== PBANKA_0707800, U5 small nuclear ribonucleoprotein 40 kDa protein, putative, Plasmodium berghei ==

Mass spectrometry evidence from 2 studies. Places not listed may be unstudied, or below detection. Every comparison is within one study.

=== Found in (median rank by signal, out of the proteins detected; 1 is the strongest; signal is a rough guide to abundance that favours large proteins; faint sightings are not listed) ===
schizonts [rank 1200 of 1800 (1 study)]

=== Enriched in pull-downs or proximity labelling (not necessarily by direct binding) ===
mCherry-PP1c pull-down vs wild-type control pull-down, in anti-RFP pull-downs from Plasmodium berghei ANKA gametocytes: quantified only in gametocyte PP1c (n=5)
mCherry-PP1c pull-down vs wild-type control pull-down, in anti-RFP pull-downs from Plasmodium berghei ANKA schizonts: quantified only in schizont PP1c (n=5)